== PLEOSDRAFT_160636, Carboxylic ester hydrolase, Pleurotus ostreatus ==

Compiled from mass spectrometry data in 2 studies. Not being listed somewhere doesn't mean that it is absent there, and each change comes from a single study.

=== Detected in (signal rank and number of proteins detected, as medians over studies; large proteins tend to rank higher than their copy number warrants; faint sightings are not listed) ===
* cultured cells [#1500 of 3500 (2 studies, 460 to 2600)]

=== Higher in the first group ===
* xylose only vs glucose only as carbon source, in Pleurotus ostreatus mycelium grown in submerged culture: 14x (n=2)
* 30% glucose/70% xylose vs glucose only as carbon source, in Pleurotus ostreatus mycelium grown in submerged culture: 2.3x (n=2)